**Protein changes in mouse oocytes between postnatal days 2 and 5 [1-425 of 2129]**

Oocytes isolated from mouse ovaries at postnatal day 5 were compared with those from day 2 using label-free DIA mass spectrometry. Between these ages germ-cell cysts break down, primordial follicles form and the first follicles are activated to grow, when oocytes begin to make the zona pellucida and maternal-effect proteins.

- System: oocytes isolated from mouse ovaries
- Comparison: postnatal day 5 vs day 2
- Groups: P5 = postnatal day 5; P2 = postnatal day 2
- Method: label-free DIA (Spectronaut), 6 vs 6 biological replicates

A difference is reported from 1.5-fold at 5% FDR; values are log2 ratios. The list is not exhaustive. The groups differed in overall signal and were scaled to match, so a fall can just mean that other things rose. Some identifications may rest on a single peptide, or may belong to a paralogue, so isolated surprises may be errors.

Of 5582 proteins tested, 1124 were higher and 1005 lower in “P5” than in “P2”.

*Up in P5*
gene name	protein name	log2 ratio	replicates agreeing
B4galnt3	Beta-1,4-N-acetylgalactosaminyltransferase 3	+10.0	2/2
Vps13b	Intermembrane lipid transfer protein VPS13B	+8.6	3/3
Dppa5a	Developmental pluripotency-associated protein 5A	+6.8	6/6
Astl	Astacin-like metalloendopeptidase	+6.7	6/6
Pla2g4c	Cytosolic phospholipase A2 gamma	+6.4	6/6
D6Ertd527e	DNA segment, Chr 6, ERATO Doi 527,-expressed	+6.2	5/5
Zp2	Zona pellucida sperm-binding protein 2	+5.8	6/6
Pdlim1	PDZ and LIM domain protein 1	+5.8	4/4
Zp3	Zona pellucida sperm-binding protein 3	+5.7	6/6
Eif4e1b	Eukaryotic translation initiation factor 4E type 1B	+5.7	6/6
Zar1	Zygote arrest protein 1	+5.4	6/6
Fbxw26	F-box and WD-40 domain protein 26	+5.4	6/6
Fbxw24	F-box and WD-40 domain protein 24	+5.3	6/6
Khdc3	KH domain-containing protein 3	+5.2	6/6
Fbxw15	F-box/WD repeat-containing protein 15	+5.1	6/6
Zp1	Zona pellucida sperm-binding protein 1	+5.1	6/6
Fbxw27	F-box and WD-40 domain protein 27	+5.1	6/6
Tle6	Transducin-like enhancer protein 6	+5.0	6/6
Nlrp2	NACHT	+4.9	6/6
Nlrp5	NACHT, LRR and PYD domains-containing protein 5	+4.9	6/6
Ooep	Oocyte-expressed protein homolog	+4.9	6/6
Zbed3	Zinc finger BED domain-containing protein 3	+4.9	6/6
Donson	Protein downstream neighbor of Son	+4.8	6/6
Npm2	Nucleoplasmin-2	+4.7	6/6
Fbxw18	Expressed sequence C85627	+4.7	6/6
Lama4	Laminin subunit alpha-4	+4.7	5/5
Fabp5	Fatty acid-binding protein 5	+4.7	6/6
Nlrp14	NACHT, LRR and PYD domains-containing protein 14	+4.6	6/6
Dnmt1	DNA (cytosine-5)-methyltransferase 1	+4.5	6/6
Uhrf1	E3 ubiquitin-protein ligase UHRF1	+4.5	6/6
Dennd2a	DENN domain-containing protein 2A	+4.4	4/5
Spaca1	Sperm acrosome membrane-associated protein 1	+4.4	3/3
Znf750	Zinc finger protein 750	+4.4	4/4
Pecr	Peroxisomal trans-2-enoyl-CoA reductase	+4.4	6/6
Acox3	Peroxisomal acyl-coenzyme A oxidase 3	+4.3	6/6
Padi6	Inactive protein-arginine deiminase type-6	+4.3	6/6
Fbxw16	F-box and WD-40 domain protein 16	+4.3	6/6
Spin1	Spindlin-1	+4.1	6/6
Fbxw14	F-box and WD-40 domain protein 14	+4.1	6/6
Gnas	Guanine nucleotide-binding protein G(s) subunit alpha isoforms short	+4.0	6/6
Cnpy4	Protein canopy homolog 4	+4.0	6/6
Ftdc1	Ferritin	+4.0	5/5
Gyg	Glycogenin	+4.0	6/6
Flnb	Filamin-B	+3.9	6/6
Nudt7	Peroxisomal coenzyme A diphosphatase NUDT7	+3.8	5/5
Tyrp1	5,6-dihydroxyindole-2-carboxylic acid oxidase	+3.8	5/5
Pik3r2	Phosphatidylinositol 3-kinase regulatory subunit beta	+3.7	2/2
Camk4	Calcium/calmodulin-dependent protein kinase type IV	+3.7	4/4
Ahsa2	Activator of 90 kDa heat shock protein ATPase homolog 2	+3.6	6/6
Ldhc	L-lactate dehydrogenase C chain	+3.6	6/6
Optn	Optineurin	+3.6	6/6
Kbtbd7	Kelch repeat and BTB (POZ) domain-containing 7	+3.6	6/6
Dnaja4	DnaJ homolog subfamily A member 4	+3.6	6/6
B3galnt1	UDP-GalNAc:beta-1,3-N-acetylgalactosaminyltransferase 1	+3.5	3/3
Ckmt1/Ckmt2	Creatine kinase U-type, mitochondrial	+3.5	2/2
Izumo1r	Sperm-egg fusion protein Juno	+3.5	6/6
Nceh1	Neutral cholesterol ester hydrolase 1	+3.5	6/6
Crym	Ketimine reductase mu-crystallin	+3.4	4/4
Talpid3	Protein TALPID3	+3.4	2/2
Map1lc3a	Microtubule-associated protein 1 light chain 3 alpha	+3.4	6/6
Scrn2	Secernin-2	+3.4	2/2
Mroh1	Maestro heat-like repeat-containing protein family member 1	+3.4	3/3
Myog	Myogenin	+3.4	5/5
Cgn	Cingulin	+3.4	6/6
Grb10	Growth factor receptor-bound protein 10	+3.4	6/6
Gstm5	Glutathione S-transferase Mu 5	+3.4	6/6
Glrx	Glutaredoxin-1	+3.4	6/6
Slc30a3	Probable proton-coupled zinc antiporter SLC30A3	+3.4	6/6
Prpsap2	Phosphoribosyl pyrophosphate synthase-associated protein 2	+3.4	3/3
Oas1e	2'-5' oligoadenylate synthetase 1E	+3.3	6/6
Bcl2l10	Bcl-2-like protein 10	+3.3	3/3
Rbm38	RNA-binding protein 38	+3.3	6/6
Malrd1	MAM and LDL-receptor class A domain-containing protein 1	+3.3	5/5
Sugt1	Protein SGT1 homolog	+3.3	6/6
Gyg1	Glycogenin-1	+3.3	6/6
Cldn4	Claudin-4	+3.3	4/4
Paip2b	Polyadenylate-binding protein-interacting protein 2B	+3.2	6/6
Bdh1	D-beta-hydroxybutyrate dehydrogenase, mitochondrial	+3.2	5/5
Trpa1	Transient receptor potential cation channel subfamily A member 1	+3.2	5/5
Tacc2	Transforming acidic coiled-coil-containing protein 2	+3.2	6/6
Ckb	Creatine kinase B-type	+3.2	6/6
Eya1	Eyes absent homolog	+3.1	5/5
G6pdx	Glucose-6-phosphate 1-dehydrogenase X	+3.1	6/6
Hsph1	Heat shock protein 105 kDa	+3.1	6/6
Gsta4	Glutathione S-transferase A4	+3.1	6/6
Sorbs1	Sorbin and SH3 domain-containing protein 1	+3.1	6/6
Map1b	Microtubule-associated protein 1B	+3.1	6/6
Ldhb	L-lactate dehydrogenase B chain	+3.1	6/6
Kpna7	Importin subunit alpha-8	+3.1	6/6
Mtmr4	Phosphatidylinositol-3,5-bisphosphate 3-phosphatase MTMR4	+3.1	4/4
Eif4e3	Eukaryotic translation initiation factor 4E type 3	+3.0	4/4
Faah	Fatty-acid amide hydrolase 1	+3.0	6/6
Nlrp9b	NACHT, LRR and PYD domains-containing protein 9B	+3.0	5/5
Gnb4	Guanine nucleotide-binding protein subunit beta-4	+3.0	6/6
Mix23	Protein MIX23	+3.0	2/2
Mtus1	Microtubule-associated tumor suppressor 1 homolog	+3.0	6/6
Gdf9	Growth/differentiation factor 9	+3.0	6/6
Oas1c	Inactive 2'-5' oligoadenylate synthetase 1C	+3.0	6/6
Skp1	S-phase kinase-associated protein 1	+3.0	6/6
Hmces	Abasic site processing protein HMCES	+3.0	6/6
1700067K01Rik	UPF0575 protein C19orf67 homolog	+3.0	5/5
Prdx2	Peroxiredoxin-2	+2.9	6/6
Carhsp1	Calcium-regulated heat stable protein 1	+2.9	6/6
Me1	Malic enzyme	+2.9	6/6
Parpbp	PCNA-interacting partner	+2.9	5/5
Tax1bp1	Tax1-binding protein 1 homolog	+2.9	6/6
Tacc3	Transforming acidic coiled-coil-containing protein 3	+2.9	6/6
Mindy1	Ubiquitin carboxyl-terminal hydrolase MINDY-1	+2.9	5/5
Nlrp4a	NACHT, LRR and PYD domains-containing protein 4A	+2.9	6/6
Galm	Galactose mutarotase	+2.9	6/6
Mtmr14	Phosphatidylinositol-3,5-bisphosphate 3-phosphatase MTMR14	+2.9	6/6
Scamp5	Secretory carrier-associated membrane protein 5	+2.9	4/4
Paip2	Polyadenylate-binding protein-interacting protein 2	+2.9	5/5
Pik3cd	Phosphatidylinositol-4,5-bisphosphate 3-kinase	+2.9	6/6
Cxadr	Coxsackievirus and adenovirus receptor homolog	+2.9	6/6
Osbpl8	Oxysterol-binding protein-related protein 8	+2.9	6/6
Syngr3	Synaptogyrin-3	+2.8	4/4
Zfp36l2	mRNA decay activator protein ZFP36L2	+2.8	6/6
Ddx59	Probable ATP-dependent RNA helicase DDX59	+2.8	2/2
Ezhip	EZH inhibitory protein	+2.8	6/6
Ahctf1	Protein ELYS	+2.8	4/4
Fbxw21	F-box and WD-40 domain protein 21	+2.8	6/6
Atf7	Cyclic AMP-dependent transcription factor ATF-7	+2.8	3/3
Abhd12	Lysophosphatidylserine lipase ABHD12	+2.8	6/6
Pcp4l1	Purkinje cell protein 4-like protein 1	+2.8	2/2
Gsdma	Gasdermin-A	+2.8	4/4
Gys1	Glycogen [starch] synthase, muscle	+2.8	6/6
Bspry	B box and SPRY domain-containing protein	+2.8	4/4
Zfand6	AN1-type zinc finger protein 6	+2.7	6/6
Fdft1	Squalene synthase	+2.7	6/6
Pabpc4	Polyadenylate-binding protein	+2.7	6/6
Ptpn18	Tyrosine-protein phosphatase non-receptor type 18	+2.7	6/6
Daglb	Diacylglycerol lipase-beta	+2.7	6/6
Limd2	LIM domain-containing protein 2	+2.7	6/6
Ggct	Gamma-glutamylcyclotransferase	+2.7	6/6
Abcd3	ATP-binding cassette sub-family D member 3	+2.7	6/6
Aldh2	Aldehyde dehydrogenase, mitochondrial	+2.7	6/6
Ddx11	ATP-dependent DNA helicase DDX11	+2.7	6/6
Svep1	Sushi, von Willebrand factor type A, EGF and pentraxin domain-containing protein 1	+2.7	3/3
Aldoart2	Fructose-bisphosphate aldolase	+2.7	3/3
Nudt19	Acyl-coenzyme A diphosphatase NUDT19	+2.7	5/6
Myo5b	Unconventional myosin-Vb	+2.7	6/6
Eras	GTPase ERas	+2.7	6/6
Nopchap1	NOP protein chaperone 1	+2.7	6/6
Sall4	Sal-like protein 4	+2.7	6/6
Zfp57	Zinc finger protein 57	+2.7	6/6
Trpm7	Transient receptor potential cation channel subfamily M member 7	+2.7	5/6
Patj	InaD-like protein	+2.6	5/5
Dipk2a	Divergent protein kinase domain 2A	+2.6	4/4
Hmga2	High mobility group protein HMGI-C	+2.6	6/6
Kiss1	Metastasis-suppressor KiSS-1	+2.6	6/6
Pex5	Peroxisomal targeting signal 1 receptor	+2.6	6/6
Rab33b	Ras-related protein Rab-33B	+2.6	5/5

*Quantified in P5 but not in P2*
gene	name	replicates detected
Upp1	Uridine phosphorylase 1	6/6
Slc5a3	Sodium/myo-inositol cotransporter	5/6
Laptm4b	Lysosomal-associated transmembrane protein 4B	6/6
Plac8	Placenta-specific gene 8 protein	6/6
Stxbp6	Syntaxin-binding protein 6	6/6
Rab38	Ras-related protein Rab-38	6/6
Rimkla	N-acetylaspartylglutamate synthase A	6/6
Cald1	Caldesmon 1	6/6
Derl3	Derlin-3	6/6
Septin14	Septin-14	6/6
Plpp3	Phospholipid phosphatase 3	6/6
Cd1d1	Antigen-presenting glycoprotein CD1d1	6/6
Cpsf4l	Cleavage and polyadenylation specificity factor subunit 4	6/6
Elobl	Elongin B-like	6/6
Gng3	Guanine nucleotide-binding protein G(I)/G(S)/G(O) subunit gamma-3	6/6
Ugt8	2-hydroxyacylsphingosine 1-beta-galactosyltransferase	6/6
Nat14	Probable N-acetyltransferase 14	6/6
Elavl3	ELAV-like protein 3	6/6
Ninj2	Ninjurin-2	5/6
Slc7a1	High affinity cationic amino acid transporter 1	6/6
Btbd16	BTB/POZ domain-containing protein 16	6/6
Khdc1b	KH homology domain-containing protein 1B	6/6
Zar1l	Protein ZAR1-like	6/6
Nmrk1	Nicotinamide riboside kinase 1	6/6
Tiam1	Rho guanine nucleotide exchange factor TIAM1	5/6
Rflna	Refilin-A	6/6
Pramel29	PRAME-like 29	6/6
Efhc2	EF-hand domain-containing family member C2	6/6
Slc44a2	Choline transporter-like protein 2	6/6
Pde1b	Dual specificity calcium/calmodulin-dependent 3',5'-cyclic nucleotide phosphodiesterase 1B	6/6
Oser1	Oxidative stress-responsive serine-rich protein 1	6/6
Sidt1	SID1 transmembrane family member 1	5/6
Ngef	Ephexin-1	6/6
Cd99l2	CD99 antigen-like protein 2	6/6
Mid1	E3 ubiquitin-protein ligase Midline-1	6/6
Igsf11	Immunoglobulin superfamily member 11	5/6
Gys2	Glycogen [starch] synthase, liver	5/6
Sh3rf1	E3 ubiquitin-protein ligase SH3RF1	6/6
Mcub	Calcium uniporter regulatory subunit MCUb, mitochondrial	6/6
Ermard	ER membrane-associated RNA degradation	6/6
Usp2	Ubiquitin carboxyl-terminal hydrolase 2	5/6
Defa29	Alpha-defensin 29	5/6
Vnn1	Pantetheinase	5/6
Rgl2	Ral guanine nucleotide dissociation stimulator-like 2	6/6
Lrrc41	Leucine-rich repeat-containing protein 41	6/6
A4galt	Lactosylceramide 4-alpha-galactosyltransferase	6/6
Nanos2	Nanos homolog 2	5/6
Fa2h	Fatty acid 2-hydroxylase	5/6
Slc14a1	Urea transporter 1	6/6
Col22a1	Collagen, type XXII, alpha 1	5/6
Icoslg	ICOS ligand	6/6
Lgals3	Galectin-3	6/6
Cacna2d2	Voltage-dependent calcium channel subunit alpha-2/delta-2	6/6
Evx1	Homeobox even-skipped homolog protein 1	5/6
Lgals8	Galectin-8	6/6
Cdkl4	Cyclin-dependent kinase-like 4	5/6

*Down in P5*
gene	name	log2 ratio	replicates agreeing
Npc2	NPC intracellular cholesterol transporter 2	-8.6	3/3
Taok2	Serine/threonine-protein kinase TAO2	-5.7	2/2
Taf5l	TAF5-like RNA polymerase II p300/CBP-associated factor-associated factor 65 kDa subunit 5L	-5.0	2/2
H1-4	Histone H1.4	-4.8	5/5
H2az1/H2az2	Histone H2A.Z	-4.3	6/6
H1-1	Histone H1.1	-3.8	6/6
H1-5	Histone H1.5	-3.7	4/4
Atxn10	Ataxin-10	-3.4	6/6
Tgm2	Protein-glutamine gamma-glutamyltransferase 2	-3.4	5/5
Suclg2	Succinate--CoA ligase [GDP-forming] subunit beta, mitochondrial	-3.3	6/6
Srbd1	S1 RNA-binding domain-containing protein 1	-3.3	6/6
Wdr74	WD repeat-containing protein 74	-3.2	5/5
Impact	Protein IMPACT	-3.2	3/3
Epcam	Epithelial cell adhesion molecule	-3.1	3/3
Arih2	E3 ubiquitin-protein ligase ARIH2	-3.1	5/5
H1-0	Histone H1.0	-3.0	6/6
Cfap300	Cilia- and flagella-associated protein 300	-3.0	2/2
Rhox2a	Reproductive homeobox 2A	-2.9	4/4
H2bc1	Histone H2B type 1-A	-2.9	6/6
Ccdc71l	Coiled-coil domain-containing 71-like	-2.9	2/2
H2ac4/H2ac6/H2ac7/…	Histone H2A type 1-B	-2.7	6/6
Plp2	Proteolipid protein 2	-2.7	3/3
Nol8	Nucleolar protein 8	-2.7	2/2
Tcf4	Transcription factor 4	-2.7	2/2
Znf512	Zinc finger protein 512	-2.7	2/2
Dut	Deoxyuridine 5'-triphosphate nucleotidohydrolase	-2.7	6/6
Ift46	Intraflagellar transport protein 46 homolog	-2.6	3/3
Psme1	Proteasome activator complex subunit 1	-2.6	6/6
Ctu1	Cytoplasmic tRNA 2-thiolation protein 1	-2.6	5/5
Rad51b	DNA repair protein RAD51 homolog 2	-2.5	3/3
H4c1	Histone H4	-2.5	6/6
Akap8l	A-kinase anchor protein 8-like	-2.5	6/6
Maoa	Amine oxidase [flavin-containing] A	-2.5	6/6
Tspan6	Tetraspanin-6	-2.4	2/2
Eif2ak4	eIF-2-alpha kinase GCN2	-2.4	3/3
Marcksl1	MARCKS-related protein	-2.4	6/6
Agk	Acylglycerol kinase, mitochondrial	-2.4	6/6
Mcc	Mutated in colorectal cancers	-2.4	5/5
Ctsa	Lysosomal protective protein	-2.4	6/6
Fra10ac1	Protein FRA10AC1 homolog	-2.4	6/6
Nit1	Deaminated glutathione amidase	-2.4	6/6
Bpnt2	Golgi-resident adenosine 3',5'-bisphosphate 3'-phosphatase	-2.4	2/2
Sdhc	Succinate dehydrogenase cytochrome b560 subunit, mitochondrial	-2.4	6/6
Mtmr12	Myotubularin-related protein 12	-2.4	3/3
Ldb1	LIM domain-binding protein 1	-2.4	2/2
H2bc7/H2bc9/H2bc4/…	Histone H2B type 1-F/J/L	-2.3	6/6
Tmem41a	Transmembrane protein 41A	-2.3	4/4
Baz1b	Tyrosine-protein kinase BAZ1B	-2.3	5/5
Irf2bp2	Interferon regulatory factor 2-binding protein 2	-2.3	5/5
H1-2	Histone H1.2	-2.3	6/6
Smchd1	Structural maintenance of chromosomes flexible hinge domain-containing protein 1	-2.3	6/6
Wipf3	WAS/WASL-interacting protein family member 3	-2.2	4/4
Ube2f	NEDD8-conjugating enzyme UBE2F	-2.2	3/3
Rbm4b	RNA-binding protein 4B	-2.2	6/6
Fen1	Flap endonuclease 1	-2.2	6/6
Adat1	tRNA-specific adenosine deaminase 1	-2.2	2/2
Arpc1a	Actin-related protein 2/3 complex subunit 1A	-2.2	6/6
Macroh2a1	Core histone macro-H2A.1	-2.2	6/6
H3-5/H3c1/H3c2/…	Histone H3.3C	-2.2	6/6
Mapk1ip1l	MAPK-interacting and spindle-stabilizing protein-like	-2.2	3/3
Rpp30	Ribonuclease P protein subunit p30	-2.2	6/6
Apex1	DNA repair nuclease/redox regulator APEX1	-2.2	6/6
Igf2bp1	Insulin-like growth factor 2 mRNA-binding protein 1	-2.2	2/2
Dars2	Aspartate--tRNA ligase, mitochondrial	-2.2	5/5
Nt5dc2	5'-nucleotidase domain-containing 2	-2.2	5/5
Phaf1	Phagosome assembly factor 1	-2.1	5/5
Utp14a	U3 small nucleolar RNA-associated protein 14 homolog A	-2.1	6/6
Gab3	GRB2-associated-binding protein 3	-2.1	6/6
Tk2	Thymidine kinase 2, mitochondrial	-2.1	6/6
Mzt1	Mitotic-spindle organizing protein 1	-2.1	3/3
Eef1akmt2	EEF1A lysine methyltransferase 2	-2.1	4/4
Dnajc24	DnaJ homolog subfamily C member 24	-2.1	5/5
Tm9sf5	Transmembrane 9 superfamily member	-2.1	6/6
Wrnip1	ATPase WRNIP1	-2.1	6/6
Ccs	Copper chaperone for superoxide dismutase	-2.1	6/6
Ess2	Splicing factor ESS-2 homolog	-2.1	3/3
Npm3	Nucleoplasmin-3	-2.1	6/6
Rnaseh2c	Ribonuclease H2 subunit C	-2.0	6/6
Pdcd4	Programmed cell death protein 4	-2.0	6/6
Trmt5	tRNA (guanine(37)-N(1))-methyltransferase	-2.0	6/6
Hykk	Hydroxylysine kinase	-2.0	6/6
Polr1e	DNA-directed RNA polymerase I subunit RPA49	-2.0	6/6
Rpp40	Ribonuclease P protein subunit p40	-2.0	3/3
Lgals1	Galectin-1	-2.0	6/6
Adi1	Acireductone dioxygenase	-2.0	6/6
Cep43	Centrosomal protein 43	-2.0	4/4
Igf2r	Cation-independent mannose-6-phosphate receptor	-2.0	6/6
Prps1l1	Ribose-phosphate diphosphokinase	-2.0	6/6
Gpn1	GPN-loop GTPase 1	-2.0	6/6
Nhej1	Non-homologous end-joining factor 1	-2.0	4/4
Znf593	Zinc finger protein 593	-2.0	6/6
Creg1	Protein CREG1	-2.0	4/4
Msh2	DNA mismatch repair protein Msh2	-1.9	6/6
Gns	N-acetylglucosamine-6-sulfatase	-1.9	6/6
Crot	Peroxisomal carnitine O-octanoyltransferase	-1.9	6/6
Acsf3	Malonate--CoA ligase ACSF3, mitochondrial	-1.9	6/6
Orc2	Origin recognition complex subunit 2	-1.9	4/5
Nhp2	H/ACA ribonucleoprotein complex subunit 2	-1.9	6/6
Mak16	Protein MAK16 homolog	-1.9	5/5
Mtch2	Mitochondrial carrier homolog 2	-1.9	6/6
Nsrp1	Nuclear speckle splicing regulatory protein 1	-1.9	6/6
Dnajc16	DnaJ homolog subfamily C member 16	-1.9	6/6
Msh6	DNA mismatch repair protein Msh6	-1.9	6/6
Lsg1	Large subunit GTPase 1 homolog	-1.9	6/6
Hint2	Adenosine 5'-monophosphoramidase HINT2	-1.8	6/6
Psme2	Proteasome activator complex subunit 2	-1.8	5/6
Tp53bp1	TP53-binding protein 1	-1.8	2/2
Sft2d2	Vesicle transport protein SFT2B	-1.8	4/4
Gm773	Gene model 773, (NCBI)	-1.8	4/4
Tp63	Tumor protein 63	-1.8	6/6
Pcyt1a	Choline-phosphate cytidylyltransferase A	-1.8	6/6
Lars2	Probable leucine--tRNA ligase, mitochondrial	-1.8	6/6
Pld6	Mitochondrial cardiolipin hydrolase	-1.8	2/2
Rps19bp1	Active regulator of SIRT1	-1.8	5/6
Pdk1	[Pyruvate dehydrogenase (acetyl-transferring)] kinase isozyme 1, mitochondrial	-1.8	6/6
Idh2	Isocitrate dehydrogenase [NADP], mitochondrial	-1.8	6/6
Wdr75	WD repeat-containing protein 75	-1.8	6/6
Nat10	RNA cytidine acetyltransferase	-1.8	6/6
Sohlh1	Spermatogenesis- and oogenesis-specific basic helix-loop-helix-containing protein 1	-1.8	6/6
Afg2a	ATPase family gene 2 protein homolog A	-1.8	6/6
Ppp2r1b	Serine/threonine-protein phosphatase 2A 65 kDa regulatory subunit A beta isoform	-1.8	6/6
Znf609	Zinc finger protein 609	-1.8	6/6
Lzic	Protein LZIC	-1.7	5/5
Kat7	Histone acetyltransferase KAT7	-1.7	6/6
Pip4k2b	Phosphatidylinositol 5-phosphate 4-kinase type-2 beta	-1.7	5/5
Larp7	La-related protein 7	-1.7	6/6
Kdm2b	Lysine-specific demethylase 2B	-1.7	6/6
Ndufaf1	Complex I intermediate-associated protein 30, mitochondrial	-1.7	5/5
Psmg1	Proteasome assembly chaperone 1	-1.7	6/6
Cdk1	Cyclin-dependent kinase 1	-1.7	6/6
Prickle2	Prickle-like protein 2	-1.7	6/6
Wdr90	WD repeat-containing protein 90	-1.7	6/6
Ccar2	Cell cycle and apoptosis regulator protein 2	-1.7	6/6
Ormdl3	ORM1-like protein 3	-1.7	6/6
Jak1	Tyrosine-protein kinase	-1.7	6/6
Mov10l1	Moloney leukemia virus 10-like 1 protein	-1.7	6/6
Rab3d	Ras-related protein Rab-3D	-1.7	6/6
Ap5b1	AP-5 complex subunit beta-1	-1.7	4/4
Snx2	Sorting nexin-2	-1.7	6/6
Imp4	U3 small nucleolar ribonucleoprotein protein IMP4	-1.7	6/6
Macrod1	ADP-ribose glycohydrolase MACROD1	-1.6	6/6
H1-3	Histone H1.3	-1.6	6/6
Dph1	2-(3-amino-3-carboxypropyl)histidine synthase subunit 1	-1.6	6/6
Ppp2r5e	Serine/threonine-protein phosphatase 2A 56 kDa regulatory subunit epsilon isoform	-1.6	6/6
Nudt16l1	Tudor-interacting repair regulator protein	-1.6	6/6
Ccdc12	Coiled-coil domain-containing protein 12	-1.6	6/6
Senp8	Sentrin-specific protease 8	-1.6	6/6
Q5XFZ0	UPF0711 protein C18orf21 homolog	-1.6	4/4
Mtrex	Exosome RNA helicase MTR4	-1.6	6/6
Tex30	Testis-expressed protein 30	-1.6	6/6
Abcb6	ATP-binding cassette sub-family B member 6	-1.6	6/6
Lap3	Cytosol aminopeptidase	-1.6	6/6
Rbm19	Probable RNA-binding protein 19	-1.6	6/6

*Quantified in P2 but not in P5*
gene name	description	replicates detected
Asah1	Acid ceramidase	6/6
Sycp3	Synaptonemal complex protein 3	6/6
1700013H16Rik	RIKEN cDNA 1700013H16 gene	6/6
Cdc45	Cell division control protein 45 homolog	6/6
Dmrtc1c1	DMRT-like family C1c1	6/6
Bbx	HMG box transcription factor BBX	6/6
Dap	Death-associated protein 1	6/6
Neil2	Endonuclease 8-like 2	6/6
A430005L14Rik	UPF0688 protein C1orf174 homolog	6/6
Dimt1	Dimethyladenosine transferase	6/6
Q8C5K5	Uncharacterized protein CXorf38 homolog	6/6
Tbcel	Tubulin-specific chaperone cofactor E-like protein	6/6
Foxj2	Forkhead box protein J2	5/6
Hp1bp3	Heterochromatin protein 1-binding protein 3	6/6
Dnd1	Dead end protein homolog 1	5/6
Aamdc	Mth938 domain-containing protein	6/6
Ndrg1	Protein NDRG1	6/6
Ints8	Integrator complex subunit 8	6/6
Xlr	X-linked lymphocyte-regulated protein PM1	6/6
Tex16	Testis-expressed gene 16	6/6
Ctsz	Cathepsin Z	6/6
Ctsf	Cathepsin F	6/6
Hexb	Beta-hexosaminidase subunit beta	6/6
Abcg2	Broad substrate specificity ATP-binding cassette transporter ABCG2	6/6
Osbpl6	Oxysterol-binding protein-related protein 6	6/6
Foxk1	Forkhead box protein K1	6/6
Bnip3	BCL2/adenovirus E1B 19 kDa protein-interacting protein 3	6/6
Ccdc15	Coiled-coil domain-containing protein 15	5/6
Tmem126b	Complex I assembly factor TMEM126B, mitochondrial	6/6
Abhd10	Palmitoyl-protein thioesterase ABHD10, mitochondrial	6/6
Uggt2	UDP-glucose glycoprotein glucosyltransferase 2	6/6
Tex101	Testis-expressed protein 101	6/6
Higd2a	HIG1 domain family member 2A	5/6
Isg20l2	Interferon-stimulated 20 kDa exonuclease-like 2	6/6
Cryzl2	Quinone oxidoreductase-like protein 2	6/6
M1ap	Meiosis 1 arrest protein	6/6
Fn3k	Fructosamine-3-kinase	6/6
Adat2	tRNA-specific adenosine deaminase 2	6/6
Galnt17	Polypeptide N-acetylgalactosaminyltransferase 17	6/6
Arhgef28	Rho guanine nucleotide exchange factor 28	5/6
Kdm5b	Lysine-specific demethylase 5B	5/6
Ap1s2	AP-1 complex subunit sigma-2	6/6
Nnt	NAD(P) transhydrogenase, mitochondrial	6/6
Gatb	Glutamyl-tRNA(Gln) amidotransferase subunit B, mitochondrial	6/6
Nemp1	Nuclear envelope integral membrane protein 1	6/6
Pop7	Ribonuclease P protein subunit p20	6/6
Sh3gl3	Endophilin-A3	6/6
Bloc1s2	Biogenesis of lysosome-related organelles complex 1 subunit 2	6/6
Adat3	Probable inactive tRNA-specific adenosine deaminase-like protein 3	6/6
Stag3	Cohesin subunit SA-3	6/6
Cdk7	Cyclin-dependent kinase 7	5/6
Mpv17	Mitochondrial inner membrane protein Mpv17	5/6
Bud13	BUD13 homolog	6/6
Trmt2a	tRNA (uracil-5-)-methyltransferase homolog A	6/6
Abraxas1	BRCA1-A complex subunit Abraxas 1	5/6
Dcaf4	DDB1 and CUL4-associated factor 4	6/6
Igdcc4	Immunoglobulin superfamily DCC subclass member 4	6/6
Slu7	Pre-mRNA-splicing factor SLU7	5/6
Ccnb1ip1	E3 ubiquitin-protein ligase CCNB1IP1	6/6
Oxsm	3-oxoacyl-[acyl-carrier-protein] synthase, mitochondrial	6/6
Cep97	Centrosomal protein of 97 kDa	6/6
Snx29	Sorting nexin-29	6/6
Hexd	Hexosaminidase D	5/6

Zona pellucida proteins (Zp1, Zp2, Zp3) and subcortical maternal complex members (Ooep, Tle6, Nlrp5, Khdc3, Zbed3) rise roughly 30- to 55-fold, together with Zar1, Npm2 and Dnmt1. Linker histones H1 and the core histone variant H2A.Z fall, as expected when the cytoplasm grows around a single nucleus. The meiotic prophase protein Sycp3 was detected only at day 2.